**Extracellular matrix-enriched proteome of normal adult mouse (C57BL/6) pancreas**

Normal pancreas from adult C57BL/6 mice was processed into an extracellular matrix-enriched fraction and measured by label-free mass spectrometry to catalogue its matrisome, the set of structural and matrix-associated proteins surrounding cells. The work served as a reference for building synthetic 3D matrices to grow pancreatic ductal adenocarcinoma organoids. Because enrichment is never complete, some abundant intracellular proteins remain alongside the matrix.

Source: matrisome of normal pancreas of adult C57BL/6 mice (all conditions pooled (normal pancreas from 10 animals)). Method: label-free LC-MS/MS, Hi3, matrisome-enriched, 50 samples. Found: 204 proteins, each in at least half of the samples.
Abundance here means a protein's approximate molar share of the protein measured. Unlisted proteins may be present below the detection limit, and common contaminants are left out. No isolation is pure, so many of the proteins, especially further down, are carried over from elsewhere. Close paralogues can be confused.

Col1a1 [P11087]: 37%, known location: secreted and extracellular space; Col1a2 [Q01149]: 16%, known location: secreted and extracellular space; Col6a1 [Q04857]: 3.7%, known location: secreted and extracellular space; Fbn1 [Q61554]: 3.6%, known location: secreted and extracellular space; Zg16 [Q8K0C5]: 3.1%, known location: secreted and extracellular space; Col4a2 [P08122]: 3.1%, known location: secreted and extracellular space; H2bc3/H2bc1 [Q64475]: 1.7%, known location: nucleus and chromosome; Col6a2 [Q02788]: 1.5%, known location: secreted and extracellular space; Eln [P54320]: 1.5%, known location: secreted and extracellular space; Actc1/Acta2/Actg2/… [P68033]: 1.3%, known location: cytoplasm and cytoskeleton; Hist1h2af/H2az2/H2ac21 [Q8CGP5]: 1.2%, known location: nucleus and chromosome; H1-2/H1-3/H1-4/… [P15864]: 1.1%, known location: nucleus and chromosome; Lamc1 [P02468]: 1%, known location: secreted and extracellular space; Lamb2 [Q61292]: 0.93%, known location: secreted and extracellular space; Cela2a [P05208]: 0.85%, known location: secreted; H4c1 [P62806]: 0.8%, known location: nucleus and chromosome; Col3a1 [P08121]: 0.79%, known location: secreted and extracellular space; Actb [P60710]: 0.71%, known location: cytoplasm and cytoskeleton; Hspg2 [Q05793]: 0.7%, known location: secreted and extracellular space; Rpl4 [Q9D8E6]: 0.68%, known location: cytoplasm.
Pnlip/Pnliprp2 [Q6P8U6]: 0.65%, known location: secreted; Postn [Q62009]: 0.63%, known location: Golgi and secreted; Col4a1 [P02463]: 0.58%, known location: secreted and extracellular space; H1-0 [P10922]: 0.55%, known location: nucleus and chromosome; Myh11/Myh14 [O08638]: 0.5%, known location: melanosome and cytoplasm; Nid1 [P10493]: 0.49%, known location: secreted and extracellular space; Tgm2 [P21981]: 0.46%, known location: cytoplasm and cytosol; Lama5 [Q61001]: 0.45%, known location: secreted and extracellular space; Rps27a [P62983]: 0.45%, known location: cytoplasm and nucleus; Tuba1b/Tuba1a/Tuba3a/… [P05213]: 0.4%, known location: cytoplasm and cytoskeleton; Eef1a1/Eef1a2 [P10126]: 0.38%, known location: cytoplasm and nucleus; Slc25a5/Slc25a4/Slc25a31 [P51881]: 0.38%, known location: mitochondrion and membrane; Fga [E9PV24]: 0.33%, known location: secreted; Fgb/Abcb9 [Q8K0E8]: 0.29%, known location: secreted; H3-5 [P02301]: 0.29%, known location: nucleus and chromosome; Emilin1 [Q99K41]: 0.28%, known location: secreted and extracellular space; Rps8 [P62242]: 0.27%, known location: cytoplasm and membrane; Tgfbi [P82198]: 0.26%, known location: secreted and extracellular space; Krt8/Krt84 [P11679]: 0.26%, known location: cytoplasm and nucleus; Col5a1/Col11a1 [O88207]: 0.24%, known location: secreted and extracellular space.
Rpl6 [P47911]: 0.23%, known location: cytoplasm and cytosol; Des/Ina [P31001]: 0.23%, known location: cytoplasm and myofibril; Ywhae/Ywhab [P62259]: 0.22%, known location: nucleus and cytoplasm; Eno1/Eno3 [P17182]: 0.22%, known location: cytoplasm and cell membrane; Col6a6 [Q8C6K9]: 0.2%, known location: secreted and extracellular space; Fn1 [P11276]: 0.19%, known location: secreted and extracellular space; Dsp [E9Q557]: 0.19%, known location: cell junction and desmosome; Rpl15 [Q9CZM2]: 0.19%, known location: cytoplasm; Atp5f1a [Q03265]: 0.18%, known location: mitochondrion and cell membrane; Fgg [Q8VCM7]: 0.18%, known location: secreted; Hspa5 [GRP78_MOUSE]: 0.17%; Rpl3 [P27659]: 0.16%, known location: nucleus and nucleolus; Tinagl1 [Q99JR5]: 0.16%, known location: secreted; Hsp90aa1 [P07901]: 0.15%, known location: nucleus and cytoplasm; Flna/Flnb [Q8BTM8]: 0.15%, known location: cytoplasm and cell cortex; Cela1 [Q91X79]: 0.15%, known location: secreted; Rps3a [P97351]: 0.15%, known location: cytoplasm and nucleus; Rpl7 [P14148]: 0.15%, known location: cytoplasm; Vim/Prph [P20152]: 0.14%, known location: cytoplasm and cytoskeleton; Pkm [P52480]: 0.13%, known location: cytoplasm and nucleus.
Rpl7a [P12970]: 0.13%, known location: cytoplasm; Rpl18 [P35980]: 0.13%, known location: cytoplasm and cytosol; Jup/Ctnnb1 [Q02257]: 0.13%, known location: cell junction and adherens junction; Anxa2 [P07356]: 0.12%, known location: secreted and extracellular space; Cel [Q64285]: 0.11%, known location: secreted; Krt19 [P19001]: 0.11%; Mfap4 [Q9D1H9]: 0.1%, known location: secreted and extracellular space; Ddost [O54734]: 0.1%, known location: endoplasmic reticulum; Krt18 [P05784]: 0.1%, known location: nucleus and cytoplasm; Rpl17 [Q9CPR4]: 0.1%, known location: cytoplasm; Col6a5 [A6H584]: 0.1%, known location: secreted and extracellular space; Sec61a1/Sec61a2 [P61620]: 0.097%, known location: endoplasmic reticulum; Vdac1/Vdac3 [Q60932]: 0.096%, known location: mitochondrion and cell membrane; Rpl13a [P19253]: 0.096%, known location: cytoplasm; Rpl22 [P67984]: 0.095%, known location: cytoplasm; Rps6 [P62754]: 0.092%, known location: cytoplasm and nucleus; Lamb1 [P02469]: 0.089%, known location: secreted and extracellular space; Ppib [P24369]: 0.089%, known location: endoplasmic reticulum and melanosome; Fbln5 [Q9WVH9]: 0.089%, known location: secreted and extracellular space; Alb [P07724]: 0.089%, known location: secreted.
Rps3 [P62908]: 0.086%, known location: cytoplasm and nucleus; Rpn1 [Q91YQ5]: 0.085%, known location: endoplasmic reticulum; Hspa8/Hspa2 [P63017]: 0.084%, known location: cytoplasm and melanosome; Rpl13 [P47963]: 0.083%, known location: cytoplasm; Rps16 [P14131]: 0.082%, known location: cytoplasm and nucleus; Rpsa [P14206]: 0.082%, known location: cell membrane and cytoplasm; Ssr1 [Q9CY50]: 0.081%, known location: endoplasmic reticulum; Lum [P51885]: 0.08%, known location: secreted and extracellular space; Rps13 [P62301]: 0.079%, known location: cytoplasm and nucleus; Rpl19 [P84099]: 0.079%, known location: cytoplasm; Lama4 [P97927]: 0.079%, known location: secreted and extracellular space; Hspd1 [P63038]: 0.078%, known location: mitochondrion; Dad1 [P61804]: 0.077%, known location: endoplasmic reticulum; Hspa1a [Q61696]: 0.076%, known location: cytoplasm and nucleus; Hsp90ab1/Trap1 [P11499]: 0.073%, known location: cytoplasm and melanosome; Fkbp11 [Q9D1M7]: 0.073%, known location: membrane; Cav1 [P49817]: 0.073%, known location: Golgi and cell membrane; Rpl23a [P62751]: 0.072%, known location: cytoplasm and nucleus; Rps4x [P62702]: 0.07%, known location: cytoplasm and nucleus; Rps14 [P62264]: 0.068%, known location: cytoplasm and nucleus.
Hnrnpk [P61979]: 0.066%, known location: cytoplasm and nucleus; Tram1 [Q91V04]: 0.066%, known location: endoplasmic reticulum; Rack1 [P68040]: 0.066%, known location: cell membrane and cytoplasm; Rps24 [P62849]: 0.064%, known location: cytoplasm and nucleus; Efemp1 [Q8BPB5]: 0.061%, known location: secreted and extracellular space; Atp5f1b [P56480]: 0.06%, known location: mitochondrion; Npm1 [Q61937]: 0.058%, known location: nucleus and nucleolus; Vdac2 [Q60930]: 0.056%, known location: mitochondrion and membrane; Rpl30 [P62889]: 0.056%, known location: cytoplasm; Rrbp1 [Q99PL5]: 0.055%, known location: endoplasmic reticulum; Rpl8 [P62918]: 0.054%, known location: cytoplasm; Gapdh/Gapdhs [P16858]: 0.053%, known location: cytoplasm and cytosol; Amy1 [P00687]: 0.052%, known location: secreted; Myh9 [Q8VDD5]: 0.052%, known location: cytoplasm and cytoskeleton; Pdia6 [Q922R8]: 0.051%, known location: endoplasmic reticulum and cell membrane; Plin4 [O88492]: 0.05%, known location: cell membrane and cytoplasm; Fbn2 [Q61555]: 0.048%, known location: secreted and extracellular space; Atp2a2/Atp2a1/Atp2a3 [O55143]: 0.048%, known location: endoplasmic reticulum and sarcoplasmic reticulum membrane; Rps17 [P63276]: 0.048%, known location: cytoplasm and nucleus; Rps26 [P62855]: 0.048%, known location: cytoplasm and cytosol.
Rpl18a [P62717]: 0.047%, known location: cytoplasm; Hbb-b2/Hbb-b1/Hbb-y [P02089]: 0.047%; Eif4a1/Eif4a2 [P60843]: 0.047%, known location: cytoplasm and perinuclear region; Rpl23 [P62830]: 0.046%, known location: cytoplasm; Hnrnpa1 [P49312]: 0.044%, known location: nucleus and cytoplasm; Prdx1/Prdx4 [P35700]: 0.043%, known location: cytoplasm; Rps9 [Q6ZWN5]: 0.042%, known location: cytoplasm and nucleus; Rps2 [P25444]: 0.042%, known location: cytoplasm and nucleus; Pnliprp1 [Q5BKQ4]: 0.041%, known location: secreted; Anxa1 [P10107]: 0.04%, known location: nucleus and cytoplasm; Dmbt1 [Q60997]: 0.039%, known location: secreted and cytoplasmic vesicle; Tpm2/Tpm1 [P58774]: 0.038%, known location: cytoplasm and cytoskeleton; Tpm3 [P21107]: 0.037%, known location: cytoplasm and cytoskeleton; Lmna [P48678]: 0.036%, known location: nucleus and nucleoplasm; Rpl24 [Q8BP67]: 0.036%, known location: cytoplasm; H1-1 [P43275]: 0.035%, known location: nucleus and chromosome; Rpl35a [O55142]: 0.035%, known location: cytoplasm; Sec61b [Q9CQS8]: 0.035%, known location: endoplasmic reticulum; Rab1a/Rab1b [P62821]: 0.035%, known location: Golgi and endoplasmic reticulum; Eef2 [P58252]: 0.035%, known location: cytoplasm and nucleus.
Rpl35 [Q6ZWV7]: 0.034%, known location: cytoplasm; Col15a1 [O35206]: 0.033%, known location: secreted and extracellular space; Rpl10a [P53026]: 0.032%, known location: cytoplasm; Rpl27 [P61358]: 0.032%, known location: cytoplasm and cytosol; Hdlbp [Q8VDJ3]: 0.032%, known location: cytoplasm and nucleus; Snd1 [Q78PY7]: 0.031%, known location: cytoplasm and nucleus; Hsp90b1 [P08113]: 0.031%, known location: endoplasmic reticulum and sarcoplasmic reticulum lumen; Tnc [Q80YX1]: 0.031%, known location: secreted and extracellular space; Rpl31 [P62900]: 0.031%, known location: cytoplasm; Lrrc59 [Q922Q8]: 0.03%, known location: microsome membrane and endoplasmic reticulum; Stt3a [P46978]: 0.03%, known location: endoplasmic reticulum; Atp1a1/Atp1a2 [Q8VDN2]: 0.03%, known location: cell membrane and basolateral cell membrane; Rpn2 [Q9DBG6]: 0.028%, known location: endoplasmic reticulum; S100a11 [P50543]: 0.028%, known location: cytoplasm and nucleus; Rps7 [P62082]: 0.027%, known location: cytoplasm and cytoskeleton; Cyb5r3 [Q9DCN2]: 0.027%, known location: endoplasmic reticulum and mitochondrion; Rps19 [Q9CZX8]: 0.025%, known location: cytoplasm and nucleus; Ltbp4 [Q8K4G1]: 0.025%, known location: secreted and extracellular space; Rpl14 [Q9CR57]: 0.024%, known location: cytoplasm; Hnrnpa2b1 [O88569]: 0.024%, known location: nucleus and nucleoplasm.
Uqcrc2 [Q9DB77]: 0.023%, detected in 47 of 50, known location: mitochondrion; Col14a1 [Q80X19]: 0.023%, known location: secreted and extracellular space; Surf4 [Q64310]: 0.022%, known location: endoplasmic reticulum and Golgi; Rps11 [P62281]: 0.021%, known location: cytoplasm and nucleus; Rab7a [P51150]: 0.02%, known location: cytoplasmic vesicle and phagosome membrane; Lama2 [Q60675]: 0.019%, known location: secreted and extracellular space; Rps5 [P97461]: 0.019%, known location: cytoplasm and nucleus; Mfap2 [P55002]: 0.019%, known location: secreted and extracellular space; Eif5a/Eif5a2 [P63242]: 0.018%, known location: cytoplasm and nucleus; D1Pas1/Ddx3y [P16381]: 0.017%; Hsd17b13/Hsd17b11 [Q8VCR2]: 0.017%, known location: lipid droplet and endoplasmic reticulum; Sec11c [Q9D8V7]: 0.016%, known location: endoplasmic reticulum; Cltc [Q68FD5]: 0.016%, known location: cytoplasmic vesicle membrane and membrane; Rpl9 [P51410]: 0.015%, known location: cytoplasm; Cps1 [Q8C196]: 0.014%, known location: mitochondrion and nucleus; Rps18 [P62270]: 0.013%, known location: cytoplasm; Lman1 [Q9D0F3]: 0.011%, known location: endoplasmic reticulum and Golgi; Rpl26 [P61255]: 0.011%, known location: cytoplasm; Ssr4 [Q62186]: 0.011%, known location: endoplasmic reticulum; Rps27l/Rps27 [Q6ZWY3]: 0.011%.
Slc3a2 [P10852]: 0.011%, known location: apical cell membrane and cell membrane; Tmem214 [Q8BM55]: 0.01%, known location: endoplasmic reticulum; Tubb2a/Tubb4b/Tubb5/… [Q7TMM9]: 0.0099%, detected in 39 of 50, known location: cytoplasm and cytoskeleton; Syncrip [Q7TMK9]: 0.0099%, known location: nucleus and nucleoplasm; Cox4i1 [P19783]: 0.0098%, known location: mitochondrion; Rps15a [P62245]: 0.0097%, known location: cytoplasm and nucleus; Rps20 [P60867]: 0.0088%, detected in 46 of 50, known location: cytoplasm; Spcs2 [Q9CYN2]: 0.0087%, known location: endoplasmic reticulum; Cd36 [Q08857]: 0.0084%, known location: cell membrane and apical cell membrane; Pkp1 [P97350]: 0.0078%, known location: nucleus and cytoplasm; Tmed10 [Q9D1D4]: 0.0076%, known location: endoplasmic reticulum and Golgi; Tmed11 [Q9D2R4]: 0.0076%, known location: endoplasmic reticulum; Rpl29 [P47915]: 0.0071%, known location: cytoplasm; Srpra [Q9DBG7]: 0.0063%, known location: endoplasmic reticulum; Phb2 [O35129]: 0.0058%, detected in 49 of 50, known location: mitochondrion and cytoplasm; Rpl5 [P47962]: 0.0043%, known location: cytoplasm and nucleus; Rps23 [P62267]: 0.0043%, known location: cytoplasm and cytosol; Rpl28 [P41105]: 0.0039%, known location: cytoplasm; Rplp0 [P14869]: 0.0038%, detected in 32 of 50, known location: nucleus and cytoplasm; Col12a1 [Q60847]: 0.0038%, detected in 47 of 50, known location: secreted and extracellular space.
Slc25a3 [MPCP_MOUSE]: 0.0036%; Rpl10l [P86048]: 0.0016%, detected in 48 of 50, known location: cytoplasm; Dcn [P28654]: 0.0016%, detected in 44 of 50, known location: secreted and extracellular space; Rpl22l1 [Q9D7S7]: 0.00041%, detected in 28 of 50.

Fibrillar type I collagen leads by a wide margin, followed by type VI collagen, fibrillin-1 and elastin, with basement membrane components such as type IV collagen, laminins, nidogen-1 and perlecan also prominent. Acinar products such as the zymogen granule protein ZG16, elastase and pancreatic lipase, along with histones and ribosomal proteins, are residues of cells that survived the enrichment rather than matrix components. Values are shares of the total quantified protein, not absolute amounts, and the 50 replicates are repeated injections of samples from 10 animals.